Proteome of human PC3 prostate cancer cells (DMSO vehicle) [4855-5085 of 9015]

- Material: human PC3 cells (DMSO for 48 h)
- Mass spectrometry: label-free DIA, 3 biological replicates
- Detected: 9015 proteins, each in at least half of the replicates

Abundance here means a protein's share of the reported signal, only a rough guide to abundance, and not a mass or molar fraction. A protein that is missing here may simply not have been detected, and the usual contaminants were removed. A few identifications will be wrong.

Biogenesis of lysosome-related organelles complex 1 subunit 6 (BLOC1S6): 19 ppm; Tumor necrosis factor alpha-induced protein 2 (TNFAIP2): 19 ppm; Solute carrier family 25 member 36 (SLC25A36): 19 ppm; Protein MIS12 homolog (MIS12): 19 ppm; Zinc finger CCCH domain-containing protein 8 (ZC3H8): 19 ppm; Keratinocyte-associated transmembrane protein 2 (KCT2): 19 ppm; GPI ethanolamine phosphate transferase 1 (PIGN): 19 ppm; NHS-like protein 3 (NHSL3): 19 ppm; Rho guanine nucleotide exchange factor 11 (ARHGEF11): 19 ppm; Spermatogenesis-associated serine-rich protein 2 (SPATS2): 19 ppm; Mitochondrial fission factor (MFF): 19 ppm; Nuclear transcription factor Y subunit beta (NFYB): 19 ppm.
Uracil phosphoribosyltransferase homolog (UPRT): 19 ppm; Protein deacetylase HDAC6 (HDAC6): 19 ppm; Kinesin-like protein KIF20A (KIF20A): 19 ppm; Sphingomyelin phosphodiesterase (SMPD1): 19 ppm; Echinoderm microtubule-associated protein-like 1 (EML1): 19 ppm; Mitochondrial ribosome-associated GTPase 2 (MTG2): 19 ppm; TSC22 domain family protein 4 (TSC22D4): 19 ppm; Inhibitor of nuclear factor kappa-B kinase-interacting protein (IKBIP): 19 ppm; Nuclear factor related to kappa-B-binding protein (NFRKB): 19 ppm; Inhibitor of Bruton tyrosine kinase (IBTK): 19 ppm; Centromere protein O (CENPO): 19 ppm; Nicotinamide N-methyltransferase (NNMT): 19 ppm.
Kinase D-interacting substrate of 220 kDa (KIDINS220): 19 ppm; Disintegrin and metalloproteinase domain-containing protein 9 (ADAM9): 19 ppm; Calcium and integrin-binding protein 1 (CIB1): 19 ppm; ATPase MORC2 (MORC2): 19 ppm; Zinc finger CCCH-type with G patch domain-containing protein (ZGPAT): 19 ppm; Tetratricopeptide repeat protein 9C (TTC9C): 19 ppm; TCF3 fusion partner (TFPT): 19 ppm; CDK5 and ABL1 enzyme substrate 1 (CABLES1): 19 ppm; Palmdelphin (PALMD): 19 ppm; tRNA (adenine(58)-N(1))-methyltransferase, mitochondrial (TRMT61B): 19 ppm; Transmembrane protein 237 (TMEM237): 19 ppm; Large ribosomal subunit protein bL32m (MRPL32): 19 ppm.
Splicing factor Cactin (CACTIN): 19 ppm; Polycomb protein SUZ12 (SUZ12): 19 ppm; Probable phospholipid-transporting ATPase IIB (ATP9B): 19 ppm; Structural maintenance of chromosomes protein 5 (SMC5): 19 ppm; UV radiation resistance-associated gene protein (UVRAG): 19 ppm; Zinc finger CCCH domain-containing protein 7A (ZC3H7A): 19 ppm; Threonine synthase-like 1 (THNSL1): 19 ppm; Pleckstrin homology domain-containing family G member 5 (PLEKHG5): 19 ppm; F-box only protein 44 (FBXO44): 19 ppm; Mitochondrial mRNA pseudouridine synthase RPUSD3 (RPUSD3): 19 ppm; Apolipoprotein E (APOE): 19 ppm; Translation machinery-associated protein 16 (TMA16): 19 ppm.
Coiled-coil domain-containing protein 93 (CCDC93): 19 ppm; E3 ubiquitin-protein ligase KCMF1 (KCMF1): 19 ppm; N-acetylgalactosamine-6-sulfatase (GALNS): 19 ppm; Phospholipase DDHD1 (DDHD1): 19 ppm; Protein HIRA (HIRA): 19 ppm; Urokinase plasminogen activator surface receptor (PLAUR): 18 ppm; Vacuolar protein sorting-associated protein 33B (VPS33B): 18 ppm; Methyltransferase-like 26 (METTL26): 18 ppm; Stearoyl-CoA desaturase (SCD): 18 ppm; Cytosolic iron-sulfur assembly component 2A (CIAO2A): 18 ppm; Chromodomain-helicase-DNA-binding protein 3 (CHD3): 18 ppm; Ankyrin repeat and LEM domain-containing protein 2 (ANKLE2): 18 ppm.
Neurogenic locus notch homolog protein 2 (NOTCH2): 18 ppm; Transcription initiation factor TFIID subunit 7 (TAF7): 18 ppm; UDP-glucuronic acid decarboxylase 1 (UXS1): 18 ppm; Volume-regulated anion channel subunit LRRC8D (LRRC8D): 18 ppm; Transmembrane prolyl 4-hydroxylase (P4HTM): 18 ppm; Mis18-binding protein 1 (MIS18BP1): 18 ppm; Intraflagellar transport protein 80 homolog (IFT80): 18 ppm; UDP-N-acetylhexosamine pyrophosphorylase-like protein 1 (UAP1L1): 18 ppm; Vacuolar ATPase assembly protein VMA22 (VMA22): 18 ppm; Serine/threonine-protein kinase 25 (STK25): 18 ppm; SH3 and PX domain-containing protein 2B (SH3PXD2B): 18 ppm; Formin-binding protein 1-like (FNBP1L): 18 ppm.
Erbin (ERBIN): 18 ppm; DNA repair endonuclease XPF (ERCC4): 18 ppm; Differentially expressed in FDCP 6 homolog (DEF6): 18 ppm; Transcription initiation factor TFIID subunit 3 (TAF3): 18 ppm; Trafficking protein particle complex subunit 12 (TRAPPC12): 18 ppm; Fatty acyl-CoA reductase 2 (FAR2): 18 ppm; Mitochondrial ornithine transporter 1 (SLC25A15): 18 ppm; Zinc finger MYND domain-containing protein 11 (ZMYND11): 18 ppm; Mediator of RNA polymerase II transcription subunit 27 (MED27): 18 ppm; E3 ubiquitin-protein ligase RNF149 (RNF149): 18 ppm; Mitogen-activated protein kinase 13 (MAPK13): 18 ppm; Oligosaccharyltransferase complex subunit OSTC (OSTC): 18 ppm.
Single-stranded DNA-binding protein 4 (SSBP4): 18 ppm; Runt-related transcription factor 1 (RUNX1): 18 ppm; WD repeat-containing protein 20 (WDR20): 18 ppm; Long-chain fatty acid transport protein 1 (SLC27A1): 18 ppm; Cytochrome c oxidase assembly protein COX16 homolog, mitochondrial (COX16): 18 ppm; NADH-ubiquinone oxidoreductase chain 5 (MT-ND5): 18 ppm; Metal cation symporter ZIP14 (SLC39A14): 18 ppm; Membrane cofactor protein (CD46): 18 ppm; UPF0690 protein C1orf52 (C1orf52): 18 ppm; Mitotic deacetylase-associated SANT domain protein (MIDEAS): 18 ppm; Armadillo repeat-containing protein 8 (ARMC8): 18 ppm; Cytoplasmic polyadenylation element-binding protein 4 (CPEB4): 18 ppm.
Beta-1,3-glucosyltransferase (B3GLCT): 18 ppm; MAX gene-associated protein (MGA): 18 ppm; Glutamyl-tRNA(Gln) amidotransferase subunit B, mitochondrial (GATB): 18 ppm; Histone-lysine N-methyltransferase SETD1A (SETD1A): 18 ppm; Serine/threonine-protein kinase TAO1 (TAOK1): 18 ppm; Frizzled-2 (FZD2): 18 ppm; Exopolyphosphatase PRUNE1 (PRUNE1): 18 ppm; Copine-8 (CPNE8): 18 ppm; Zinc finger MYM-type protein 2 (ZMYM2): 18 ppm; GATOR2 complex protein WDR24 (WDR24): 18 ppm; 5'-AMP-activated protein kinase catalytic subunit alpha-2 (PRKAA2): 18 ppm; RAD50-interacting protein 1 (RINT1): 18 ppm.
Uracil-DNA glycosylase (UNG): 18 ppm; Cobalamin trafficking protein CblD (MMADHC): 18 ppm; Serine/threonine-protein kinase ATR (ATR): 18 ppm; Dol-P-Glc:Glc(2)Man(9)GlcNAc(2)-PP-Dol alpha-1,2-glucosyltransferase (ALG10): 18 ppm; Guanine nucleotide exchange protein SMCR8 (SMCR8): 18 ppm; Nuclear envelope integral membrane protein 1 (NEMP1): 18 ppm; SKA complex subunit 1 (SKA1): 18 ppm; ADP-ribosylation factor-binding protein GGA2 (GGA2): 18 ppm; Probable ATP-dependent RNA helicase DDX60 (DDX60): 18 ppm; WD repeat-containing protein 54 (WDR54): 18 ppm; Brain mitochondrial carrier protein 1 (SLC25A14): 18 ppm; COUP transcription factor 2 (NR2F2): 18 ppm.
Suppressor APC domain-containing protein 2 (SAPCD2): 18 ppm; Mpv17-like protein 2 (MPV17L2): 18 ppm; Katanin p60 ATPase-containing subunit A1 (KATNA1): 18 ppm; Protein TANC2 (TANC2): 18 ppm; Peroxisomal membrane protein 2 (PXMP2): 18 ppm; V-type proton ATPase 116 kDa subunit a 3 (TCIRG1): 18 ppm; Mannosyl-oligosaccharide 1,2-alpha-mannosidase IA (MAN1A1): 18 ppm; Putative RNA-binding protein 15B (RBM15B): 18 ppm; Acetyl-coenzyme A transporter 1 (SLC33A1): 18 ppm; V-type proton ATPase subunit F (ATP6V1F): 18 ppm; Serine/threonine-protein kinase Nek6 (NEK6): 18 ppm; Squalene synthase (FDFT1): 18 ppm.
Transcription factor AP-2-alpha (TFAP2A): 18 ppm; NTF2-related export protein 1 (NXT1): 18 ppm; Nuclear receptor coactivator 3 (NCOA3): 18 ppm; Transmembrane protein 245 (TMEM245): 18 ppm; Protection of telomeres protein 1 (POT1): 18 ppm; N-acetyltaurine hydrolase (PTER): 18 ppm; TRIO and F-actin-binding protein (TRIOBP): 18 ppm; Cytochrome P450 2S1 (CYP2S1): 18 ppm; RNA demethylase ALKBH5 (ALKBH5): 18 ppm; Phosphatidate cytidylyltransferase 2 (CDS2): 18 ppm; Guanine nucleotide exchange factor subunit RIC1 (RIC1): 18 ppm; Serine/threonine-protein kinase WNK4 (WNK4): 18 ppm.
Glycolipid transfer protein (GLTP): 18 ppm; Transmembrane protein 177 (TMEM177): 18 ppm; Innate immunity activator protein (INAVA): 18 ppm; Pumilio homolog 2 (PUM2): 18 ppm; CDP-diacylglycerol--glycerol-3-phosphate 3-phosphatidyltransferase, mitochondrial (PGS1): 18 ppm; Ubiquitin carboxyl-terminal hydrolase 32 (USP32): 18 ppm; MOB kinase activator 3A (MOB3A): 18 ppm; Protein PTHB1 (BBS9): 18 ppm; Septin-5 (SEPTIN5): 18 ppm; Complex I intermediate-associated protein 30, mitochondrial (NDUFAF1): 18 ppm; Alpha-mannosidase 2 (MAN2A1): 18 ppm; Zinc finger protein with KRAB and SCAN domains 1 (ZKSCAN1): 18 ppm.
DNA repair protein XRCC4 (XRCC4): 18 ppm; Arginine/serine-rich coiled-coil protein 2 (RSRC2): 18 ppm; tRNA dimethylallyltransferase (TRIT1): 18 ppm; Selenoprotein F (SELENOF): 18 ppm; Probable ATP-dependent RNA helicase DHX40 (DHX40): 18 ppm; Rho guanine nucleotide exchange factor 12 (ARHGEF12): 18 ppm; Protein PRRC2B (PRRC2B): 18 ppm; N-sulphoglucosamine sulphohydrolase (SGSH): 18 ppm; 1-acyl-sn-glycerol-3-phosphate acyltransferase epsilon (AGPAT5): 18 ppm; Ganglioside-induced differentiation-associated protein 1 (GDAP1): 17 ppm; Kinesin-like protein KIF18B (KIF18B): 17 ppm; Protein phosphatase 1 regulatory subunit 16A (PPP1R16A): 17 ppm.
Laminin subunit beta-2 (LAMB2): 17 ppm; DNA topoisomerase 3-alpha (TOP3A): 17 ppm; Tripartite motif-containing protein 5 (TRIM5): 17 ppm; GTP-binding protein 8 (GTPBP8): 17 ppm; Glycerol-3-phosphate acyltransferase 4 (GPAT4): 17 ppm; DNA polymerase subunit gamma-1 (POLG): 17 ppm; Protein Aster-A (GRAMD1A): 17 ppm; SUN domain-containing protein 2 (SUN2): 17 ppm; Spermatogenesis-associated protein 20 (SPATA20): 17 ppm; CCR4-NOT transcription complex subunit 8 (CNOT8): 17 ppm; Calcium uptake protein 2, mitochondrial (MICU2): 17 ppm; DNA replication complex GINS protein SLD5 (GINS4): 17 ppm.
EGF domain-specific O-linked N-acetylglucosamine transferase (EOGT): 17 ppm; Cell cycle control protein 50A (TMEM30A): 17 ppm; Kunitz-type protease inhibitor 1 (SPINT1): 17 ppm; Zinc finger homeobox protein 4 (ZFHX4): 17 ppm; Arf-GAP with Rho-GAP domain, ANK repeat and PH domain-containing protein 3 (ARAP3): 17 ppm; Mitochondrial peptide methionine sulfoxide reductase (MSRA): 17 ppm; MAU2 chromatid cohesion factor homolog (MAU2): 17 ppm; E2F-associated phosphoprotein (EAPP): 17 ppm; BAG family molecular chaperone regulator 1 (BAG1): 17 ppm; Peroxisome proliferator-activated receptor gamma (PPARG): 17 ppm; Phosphatidylinositol 4-kinase type 2-beta (PI4K2B): 17 ppm; Diacylglycerol lipase-beta (DAGLB): 17 ppm.
Magnesium-dependent phosphatase 1 (MDP1): 17 ppm; Telomeric repeat-binding factor 2-interacting protein 1 (TERF2IP): 17 ppm; Nucleolar protein 8 (NOL8): 17 ppm; Intraflagellar transport protein 172 homolog (IFT172): 17 ppm; Nucleolar protein 3 (NOL3): 17 ppm; Cyclin-A2 (CCNA2): 17 ppm; Dihydropyrimidinase-related protein 4 (DPYSL4): 17 ppm; Unconventional myosin-XIX (MYO19): 17 ppm; Biogenesis of lysosome-related organelles complex 1 subunit 1 (BLOC1S1): 17 ppm; Meiosis regulator and mRNA stability factor 1 (MARF1): 17 ppm; Glucose-induced degradation protein 4 homolog (GID4): 17 ppm; RAB7A-interacting MON1-CCZ1 complex subunit 1 (RIMOC1): 17 ppm.
Mitochondrial import inner membrane translocase subunit Tim21 (TIMM21): 17 ppm; Echinoderm microtubule-associated protein-like 2 (EML2): 17 ppm; COUP transcription factor 1 (NR2F1): 17 ppm; Sorting nexin-15 (SNX15): 17 ppm; E3 ubiquitin-protein ligase RNF123 (RNF123): 17 ppm; Natural resistance-associated macrophage protein 2 (SLC11A2): 17 ppm; RNA polymerase II elongation factor ELL (ELL): 17 ppm; Zinc finger CCCH domain-containing protein 13 (ZC3H13): 17 ppm; Probable E3 ubiquitin-protein ligase HECTD4 (HECTD4): 17 ppm; ASNSD1 upstream open reading frame protein (ASDURF): 17 ppm; Disco-interacting protein 2 homolog A (DIP2A): 17 ppm; Coiled-coil domain-containing protein 9 (CCDC9): 17 ppm.
Prolow-density lipoprotein receptor-related protein 1 (LRP1): 17 ppm; Inhibitor of nuclear factor kappa-B kinase subunit beta (IKBKB): 17 ppm; mRNA-capping enzyme (RNGTT): 17 ppm; Guanine nucleotide exchange factor MSS4 (RABIF): 17 ppm; Cytochrome c oxidase subunit 7A2-like, mitochondrial (COX7A2L): 17 ppm; Mitochondrial ubiquitin ligase activator of NFKB 1 (MUL1): 17 ppm; D-aminoacyl-tRNA deacylase 2 (DTD2): 17 ppm; RNA ligase 1 (RLIG1): 17 ppm; Phosphatidylcholine transfer protein (PCTP): 17 ppm; Extracellular sulfatase Sulf-2 (SULF2): 17 ppm; FERM domain-containing protein 8 (FRMD8): 17 ppm; Tyrosyl-DNA phosphodiesterase 2 (TDP2): 17 ppm.
Huntingtin-interacting protein 1 (HIP1): 17 ppm; E3 ubiquitin-protein transferase RMND5A (RMND5A): 17 ppm; Transforming acidic coiled-coil-containing protein 3 (TACC3): 17 ppm.